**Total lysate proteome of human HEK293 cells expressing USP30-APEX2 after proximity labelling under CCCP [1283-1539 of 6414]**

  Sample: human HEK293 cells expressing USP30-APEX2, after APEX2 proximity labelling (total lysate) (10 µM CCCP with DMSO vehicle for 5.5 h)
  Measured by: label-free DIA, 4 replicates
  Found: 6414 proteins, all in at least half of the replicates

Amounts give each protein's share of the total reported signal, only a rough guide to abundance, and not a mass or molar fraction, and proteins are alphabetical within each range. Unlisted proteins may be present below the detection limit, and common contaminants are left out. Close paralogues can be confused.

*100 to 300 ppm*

| Gene | Protein id | Description |
| --- | --- | --- |
| ABCB7 | O75027 | Iron-sulfur clusters transporter ABCB7, mitochondrial |
| AK1 | P00568 | Adenylate kinase isoenzyme 1 |
| AK3 | Q9UIJ7 | GTP:AMP phosphotransferase AK3, mitochondrial |
| ALDOC | P09972 | Fructose-bisphosphate aldolase C |
| AP1M1 | Q9BXS5 | AP-1 complex subunit mu-1 |
| AP2B1 | P63010 | AP-2 complex subunit beta |
| ARGLU1 | Q9NWB6 | Arginine and glutamate-rich protein 1 |
| ARL6IP1 | Q15041 | ADP-ribosylation factor-like protein 6-interacting protein 1 |
| ARPC5L | Q9BPX5 | Actin-related protein 2/3 complex subunit 5-like protein |
| ATP5F1EP2 | Q5VTU8 | ATP synthase subunit epsilon-like protein, mitochondrial |
| BCCIP | Q9P287 | BRCA2 and CDKN1A-interacting protein |
| C19orf53 | Q9UNZ5 | Leydig cell tumor 10 kDa protein homolog |
| CAPN2 | P17655 | Calpain-2 catalytic subunit |
| CELF1 | Q92879 | CUGBP Elav-like family member 1 |
| CISD1 | Q9NZ45 | CDGSH iron-sulfur domain-containing protein 1 |
| CLASP2 | O75122 | CLIP-associating protein 2 |
| COPS3 | Q9UNS2 | COP9 signalosome complex subunit 3 |
| COPS8 | Q99627 | COP9 signalosome complex subunit 8 |
| COX7A2 | P14406 | Cytochrome c oxidase subunit 7A2, mitochondrial |
| CSTF3 | Q12996 | Cleavage stimulation factor subunit 3 |
| DCUN1D5 | Q9BTE7 | DCN1-like protein 5 |
| DDX27 | Q96GQ7 | Probable ATP-dependent RNA helicase DDX27 |
| DFFA | O00273 | DNA fragmentation factor subunit alpha |
| DHCR7 | Q9UBM7 | 7-dehydrocholesterol reductase |
| DKC1 | O60832 | H/ACA ribonucleoprotein complex subunit DKC1 |
| DPM1 | O60762 | Dolichol-phosphate mannosyltransferase subunit 1 |
| ECI2 | O75521 | Enoyl-CoA delta isomerase 2 |
| EMC1 | Q8N766 | ER membrane protein complex subunit 1 |
| EXOC5 | O00471 | Exocyst complex component 5 |
| EXOSC4 | Q9NPD3 | Exosome complex component RRP41 |
| FTO | Q9C0B1 | Alpha-ketoglutarate-dependent dioxygenase FTO |
| GAR1 | Q9NY12 | H/ACA ribonucleoprotein complex subunit 1 |
| GLA | P06280 | Alpha-galactosidase A |
| GMPPB | Q9Y5P6 | Mannose-1-phosphate guanylyltransferase catalytic subunit beta |
| GNA11 | P29992 | Guanine nucleotide-binding protein subunit alpha-11 |
| GNPDA1 | P46926 | Glucosamine-6-phosphate deaminase 1 |
| GTF3C1 | Q12789 | General transcription factor 3C polypeptide 1 |
| GTPBP1 | O00178 | GTP-binding protein 1 |
| HNRNPUL1 | Q9BUJ2 | Heterogeneous nuclear ribonucleoprotein U-like protein 1 |
| HTATSF1 | O43719 | 17S U2 SnRNP complex component HTATSF1 |
| IARS2 | Q9NSE4 | Isoleucine--tRNA ligase, mitochondrial |
| KATNB1 | Q9BVA0 | Katanin p80 WD40 repeat-containing subunit B1 |
| KRT8 | P05787 | Keratin, type II cytoskeletal 8 |
| LGALS3BP | Q08380 | Galectin-3-binding protein |
| LSM2 | Q9Y333 | U6 snRNA-associated Sm-like protein LSm2 |
| MESD | Q14696 | LRP chaperone MESD |
| METTL14 | Q9HCE5 | N(6)-adenosine-methyltransferase non-catalytic subunit METTL14 |
| MOGS | Q13724 | Mannosyl-oligosaccharide glucosidase |
| MRPL23 | Q16540 | Large ribosomal subunit protein uL23m |
| MYDGF | Q969H8 | Myeloid-derived growth factor |
| NCAPD2 | Q15021 | Condensin complex subunit 1 |
| NDUFB11 | Q9NX14 | NADH dehydrogenase [ubiquinone] 1 beta subcomplex subunit 11, mitochondrial |
| NHERF1 | O14745 | Na(+)/H(+) exchange regulatory cofactor NHE-RF1 |
| NUDCD2 | Q8WVJ2 | NudC domain-containing protein 2 |
| NUP155 | O75694 | Nuclear pore complex protein Nup155 |
| NUP205 | Q92621 | Nuclear pore complex protein Nup205 |
| PARD6B | Q9BYG5 | Partitioning defective 6 homolog beta |
| PDCD2L | Q9BRP1 | Programmed cell death protein 2-like |
| PDE12 | Q6L8Q7 | 2',5'-phosphodiesterase 12 |
| PFKM | P08237 | ATP-dependent 6-phosphofructokinase, muscle type |
| PPAN | Q9NQ55 | Suppressor of SWI4 1 homolog |
| PPP1CB | P62140 | Serine/threonine-protein phosphatase PP1-beta catalytic subunit |
| PPP1CC | P36873 | Serine/threonine-protein phosphatase PP1-gamma catalytic subunit |
| PPP1R14B | Q96C90 | Protein phosphatase 1 regulatory subunit 14B |
| PRPSAP2 | O60256 | Phosphoribosyl pyrophosphate synthase-associated protein 2 |
| PRRC1 | Q96M27 | Protein PRRC1 |
| PSMD9 | O00233 | 26S proteasome non-ATPase regulatory subunit 9 |
| PYCR2 | Q96C36 | Pyrroline-5-carboxylate reductase 2 |
| RAB5A | P20339 | Ras-related protein Rab-5A |
| RAB8A | P61006 | Ras-related protein Rab-8A |
| RAP1B | P61224 | Ras-related protein Rap-1b |
| RHEB | Q15382 | GTP-binding protein Rheb |
| RPL37A | P61513 | Large ribosomal subunit protein eL43 |
| SART3 | Q15020 | Spliceosome associated factor 3, U4/U6 recycling protein |
| SEC11A | P67812 | Signal peptidase complex catalytic subunit SEC11A |
| SMC4 | Q9NTJ3 | Structural maintenance of chromosomes protein 4 |
| SMU1 | Q2TAY7 | WD40 repeat-containing protein SMU1 |
| SOD2 | P04179 | Superoxide dismutase [Mn], mitochondrial |
| SPTAN1 | Q13813 | Spectrin alpha chain, non-erythrocytic 1 |
| SPTBN1 | Q01082 | Spectrin beta chain, non-erythrocytic 1 |
| SRPRA | P08240 | Signal recognition particle receptor subunit alpha |
| SRPRB | Q9Y5M8 | Signal recognition particle receptor subunit beta |
| TBC1D8B | Q0IIM8 | TBC1 domain family member 8B |
| TIMM17B | O60830 | Mitochondrial import inner membrane translocase subunit Tim17-B |
| TMEM43 | Q9BTV4 | Transmembrane protein 43 |
| TMEM65 | Q6PI78 | Transmembrane protein 65 |
| TSN | Q15631 | Translin |
| TWF2 | Q6IBS0 | Twinfilin-2 |
| UBE2O | Q9C0C9 | (E3-independent) E2 ubiquitin-conjugating enzyme |
| UBLCP1 | Q8WVY7 | Ubiquitin-like domain-containing CTD phosphatase 1 |
| UBQLN2 | Q9UHD9 | Ubiquilin-2 |
| UCHL5 | Q9Y5K5 | Ubiquitin carboxyl-terminal hydrolase isozyme L5 |
| UFM1 | P61960 | Ubiquitin-fold modifier 1 |
| USP36 | Q9P275 | Ubiquitin carboxyl-terminal hydrolase 36 |
| VRK1 | Q99986 | Serine/threonine-protein kinase VRK1 |
| YRDC | Q86U90 | Threonylcarbamoyl-AMP synthase |

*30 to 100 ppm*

| Gene | Accession | Protein |
| --- | --- | --- |
| AASDHPPT | Q9NRN7 | L-aminoadipate-semialdehyde dehydrogenase-phosphopantetheinyl transferase |
| ACADSB | P45954 | Short/branched chain specific acyl-CoA dehydrogenase, mitochondrial |
| ACBD3 | Q9H3P7 | Golgi resident protein GCP60 |
| ADSL | P30566 | Adenylosuccinate lyase |
| AK4 | P27144 | Adenylate kinase 4, mitochondrial |
| AKR7A2 | O43488 | Aflatoxin B1 aldehyde reductase member 2 |
| ALDH1B1 | P30837 | Aldehyde dehydrogenase X, mitochondrial |
| AP2M1 | Q96CW1 | AP-2 complex subunit mu |
| AP3B1 | O00203 | AP-3 complex subunit beta-1 |
| ARHGAP17 | Q68EM7 | Rho GTPase-activating protein 17 |
| ARL2 | P36404 | ADP-ribosylation factor-like protein 2 |
| ARL6IP5 | O75915 | PRA1 family protein 3 |
| ARL8A | Q96BM9 | ADP-ribosylation factor-like protein 8A |
| BAZ1B | Q9UIG0 | Tyrosine-protein kinase BAZ1B |
| BLOC1S3 | Q6QNY0 | Biogenesis of lysosome-related organelles complex 1 subunit 3 |
| BLTP3B | A0JNW5 | Bridge-like lipid transfer protein family member 3B |
| BYSL | Q13895 | Bystin |
| CASP3 | P42574 | Caspase-3 |
| CBS | P35520 | Cystathionine beta-synthase |
| CCDC47 | Q96A33 | PAT complex subunit CCDC47 |
| CD2AP | Q9Y5K6 | CD2-associated protein |
| CDC42EP1 | Q00587 | Cdc42 effector protein 1 |
| CDKN2A | P42771 | Cyclin-dependent kinase inhibitor 2A |
| CFAP20 | Q9Y6A4 | Cilia- and flagella-associated protein 20 |
| CFDP1 | Q9UEE9 | Craniofacial development protein 1 |
| COA3 | Q9Y2R0 | Cytochrome c oxidase assembly factor 3 homolog, mitochondrial |
| COPS2 | P61201 | COP9 signalosome complex subunit 2 |
| CSNK2A2 | P19784 | Casein kinase II subunit alpha' |
| CWC15 | Q9P013 | Spliceosome-associated protein CWC15 homolog |
| CYFIP2 | Q96F07 | Cytoplasmic FMR1-interacting protein 2 |
| DCTN1 | Q14203 | Dynactin subunit 1 |
| DDRGK1 | Q96HY6 | DDRGK domain-containing protein 1 |
| DDX23 | Q9BUQ8 | Probable ATP-dependent RNA helicase DDX23 |
| DDX39A | O00148 | ATP-dependent RNA helicase DDX39A |
| DDX47 | Q9H0S4 | Probable ATP-dependent RNA helicase DDX47 |
| DERL1 | Q9BUN8 | Derlin-1 |
| DHCR24 | Q15392 | Delta(24)-sterol reductase |
| DNAJC3 | Q13217 | DnaJ homolog subfamily C member 3 |
| DPYSL3 | Q14195 | Dihydropyrimidinase-related protein 3 |
| ECH1 | Q13011 | Delta(3,5)-Delta(2,4)-dienoyl-CoA isomerase, mitochondrial |
| EIF2B1 | Q14232 | Translation initiation factor eIF2B subunit alpha |
| ENY2 | Q9NPA8 | Transcription and mRNA export factor ENY2 |
| EPB41L3 | Q9Y2J2 | Band 4.1-like protein 3 |
| EPHA2 | P29317 | Ephrin type-A receptor 2 |
| EPHX1 | P07099 | Epoxide hydrolase 1 |
| FKBP5 | Q13451 | Peptidyl-prolyl cis-trans isomerase FKBP5 |
| FLOT2 | Q14254 | Flotillin-2 |
| FUCA2 | Q9BTY2 | Plasma alpha-L-fucosidase |
| GAPVD1 | Q14C86 | GTPase-activating protein and VPS9 domain-containing protein 1 |
| GMFB | P60983 | Glia maturation factor beta |
| GNL3L | Q9NVN8 | Guanine nucleotide-binding protein-like 3-like protein |
| GPD1L | Q8N335 | Glycerol-3-phosphate dehydrogenase 1-like protein |
| GSTM2 | P28161 | Glutathione S-transferase Mu 2 |
| GSTM3 | P21266 | Glutathione S-transferase Mu 3 |
| HAT1 | O14929 | Histone acetyltransferase type B catalytic subunit |
| HEBP2 | Q9Y5Z4 | Heme-binding protein 2 |
| HINT2 | Q9BX68 | Adenosine 5'-monophosphoramidase HINT2 |
| HSPA14 | Q0VDF9 | Heat shock 70 kDa protein 14 |
| IGF2BP2 | Q9Y6M1 | Insulin-like growth factor 2 mRNA-binding protein 2 |
| IK | Q13123 | Protein Red |
| ILKAP | Q9H0C8 | Integrin-linked kinase-associated serine/threonine phosphatase 2C |
| ITPA | Q9BY32 | Inosine triphosphate pyrophosphatase |
| KLC2 | Q9H0B6 | Kinesin light chain 2 |
| KPNA1 | P52294 | Importin subunit alpha-5 |
| KRT18 | P05783 | Keratin, type I cytoskeletal 18 |
| LASP1 | Q14847 | LIM and SH3 domain protein 1 |
| LEO1 | Q8WVC0 | RNA polymerase-associated protein LEO1 |
| LSM14A | Q8ND56 | Protein LSM14 homolog A |
| MAP1B | P46821 | Microtubule-associated protein 1B |
| MAPK3 | P27361 | Mitogen-activated protein kinase 3 |
| MAT2B | Q9NZL9 | Methionine adenosyltransferase 2 subunit beta |
| MEPCE | Q7L2J0 | 7SK snRNA methylphosphate capping enzyme |
| MRPL11 | Q9Y3B7 | Large ribosomal subunit protein uL11m |
| MRPL45 | Q9BRJ2 | Large ribosomal subunit protein mL45 |
| MRPL9 | Q9BYD2 | Large ribosomal subunit protein bL9m |
| MRPS23 | Q9Y3D9 | Small ribosomal subunit protein mS23 |
| MRPS34 | P82930 | Small ribosomal subunit protein mS34 |
| MTAP | Q13126 | S-methyl-5'-thioadenosine phosphorylase |
| MYO1B | O43795 | Unconventional myosin-Ib |
| NAA10 | P41227 | N-alpha-acetyltransferase 10 |
| NCLN | Q969V3 | BOS complex subunit NCLN |
| NDUFA2 | O43678 | NADH dehydrogenase [ubiquinone] 1 alpha subcomplex subunit 2 |
| NDUFA8 | P51970 | NADH dehydrogenase [ubiquinone] 1 alpha subcomplex subunit 8 |
| NDUFA9 | Q16795 | NADH dehydrogenase [ubiquinone] 1 alpha subcomplex subunit 9, mitochondrial |
| NDUFS7 | O75251 | NADH dehydrogenase [ubiquinone] iron-sulfur protein 7, mitochondrial |
| NENF | Q9UMX5 | Neudesin |
| NIPSNAP1 | Q9BPW8 | Protein NipSnap homolog 1 |
| NME3 | Q13232 | Nucleoside diphosphate kinase 3 |
| NOB1 | Q9ULX3 | RNA-binding protein NOB1 |
| NUBP2 | Q9Y5Y2 | Cytosolic Fe-S cluster assembly factor NUBP2 |
| NUMA1 | Q14980 | Nuclear mitotic apparatus protein 1 |
| PABPN1 | Q86U42 | Polyadenylate-binding protein 2 |
| PAPSS1 | O43252 | Bifunctional 3'-phosphoadenosine 5'-phosphosulfate synthase 1 |
| PDS5A | Q29RF7 | Sister chromatid cohesion protein PDS5 homolog A |
| PLBD2 | Q8NHP8 | Putative phospholipase B-like 2 |
| PMPCB | O75439 | Mitochondrial-processing peptidase subunit beta |
| PNO1 | Q9NRX1 | RNA-binding protein PNO1 |
| POLDIP3 | Q9BY77 | Polymerase delta-interacting protein 3 |
| POLR2B | P30876 | DNA-directed RNA polymerase II subunit RPB2 |
| POLR2C | P19387 | DNA-directed RNA polymerase II subunit RPB3 |
| POLR2F | P61218 | DNA-directed RNA polymerases I, II, and III subunit RPABC2 |
| POR | P16435 | NADPH--cytochrome P450 reductase |
| PPP2R1B | P30154 | Serine/threonine-protein phosphatase 2A 65 kDa regulatory subunit A beta isoform |
| PPP5C | P53041 | Serine/threonine-protein phosphatase 5 |
| PRPF40A | O75400 | Pre-mRNA-processing factor 40 homolog A |
| PRRC2A | P48634 | Protein PRRC2A |
| PSME2 | Q9UL46 | Proteasome activator complex subunit 2 |
| PSMF1 | Q92530 | Proteasome inhibitor PI31 subunit |
| PSMG1 | O95456 | Proteasome assembly chaperone 1 |
| PSMG2 | Q969U7 | Proteasome assembly chaperone 2 |
| PSPH | P78330 | Phosphoserine phosphatase |
| PURA | Q00577 | Transcriptional activator protein Pur-alpha |
| RAC3 | P60763 | Ras-related C3 botulinum toxin substrate 3 |
| RALA | P11233 | Ras-related protein Ral-A |
| RANBP2 | P49792 | E3 SUMO-protein ligase RanBP2 |
| RANBP3 | Q9H6Z4 | Ran-binding protein 3 |
| RIC8A | Q9NPQ8 | Chaperone Ric-8A |
| ROCK1 | Q13464 | Rho-associated protein kinase 1 |
| RPRD1B | Q9NQG5 | Regulation of nuclear pre-mRNA domain-containing protein 1B |
| RSU1 | Q15404 | Ras suppressor protein 1 |
| SACM1L | Q9NTJ5 | Phosphatidylinositol-3-phosphatase SAC1 |
| SCAF8 | Q9UPN6 | SR-related and CTD-associated factor 8 |
| SCAMP3 | O14828 | Secretory carrier-associated membrane protein 3 |
| SCARB2 | Q14108 | Lysosome membrane protein 2 |
| SEC24C | P53992 | Protein transport protein Sec24C |
| SH3BGRL | O75368 | Adapter SH3BGRL |
| SIGMAR1 | Q99720 | Sigma non-opioid intracellular receptor 1 |
| SKIC2 | Q15477 | Superkiller complex protein 2 |
| SLC25A13 | Q9UJS0 | Electrogenic aspartate/glutamate antiporter SLC25A13, mitochondrial |
| SLC7A5 | Q01650 | Large neutral amino acids transporter small subunit 1 |
| SMAP | O00193 | Small acidic protein |
| SMARCA4 | P51532 | SWI/SNF-related matrix-associated actin-dependent regulator of chromatin subfamily A member 4 |
| SMARCC2 | Q8TAQ2 | SWI/SNF complex subunit SMARCC2 |
| SMC2 | O95347 | Structural maintenance of chromosomes protein 2 |
| SNRNP40 | Q96DI7 | U5 small nuclear ribonucleoprotein 40 kDa protein |
| SUCLA2 | Q9P2R7 | Succinate--CoA ligase [ADP-forming] subunit beta, mitochondrial |
| SUPT4H1 | P63272 | Transcription elongation factor SPT4 |
| TBCD | Q9BTW9 | Tubulin-specific chaperone D |
| TEX2 | Q8IWB9 | Testis-expressed protein 2 |
| TIPRL | O75663 | TIP41-like protein |
| TM9SF4 | Q92544 | Transmembrane 9 superfamily member 4 |
| TMED2 | Q15363 | Transmembrane emp24 domain-containing protein 2 |
| TMED5 | Q9Y3A6 | Transmembrane emp24 domain-containing protein 5 |
| TMSB10 | P63313 | Thymosin beta-10 |
| TOMM70 | O94826 | Mitochondrial import receptor subunit TOM70 |
| TOR1AIP2 | Q8NFQ8 | Torsin-1A-interacting protein 2 |
| TPP1 | O14773 | Tripeptidyl-peptidase 1 |
| TPR | P12270 | Nucleoprotein TPR |
| TRIM11 | Q96F44 | E3 ubiquitin-protein ligase TRIM11 |
| TWF1 | Q12792 | Twinfilin-1 |
| TXNRD1 | Q16881 | Thioredoxin reductase 1, cytoplasmic |
| UBA3 | Q8TBC4 | NEDD8-activating enzyme E1 catalytic subunit |
| UBFD1 | O14562 | Ubiquitin domain-containing protein UBFD1 |
| USO1 | O60763 | General vesicular transport factor p115 |
| VAPB | O95292 | Vesicle-associated membrane protein-associated protein B/C |
| VPS4A | Q9UN37 | Vacuolar protein sorting-associated protein 4A |
| XPNPEP1 | Q9NQW7 | Xaa-Pro aminopeptidase 1 |
| YARS2 | Q9Y2Z4 | Tyrosine--tRNA ligase, mitochondrial |
| YTHDF2 | Q9Y5A9 | YTH domain-containing family protein 2 |
| ZNF324 | O75467 | Zinc finger protein 324A |
| ZNF598 | Q86UK7 | E3 ubiquitin-protein ligase ZNF598 |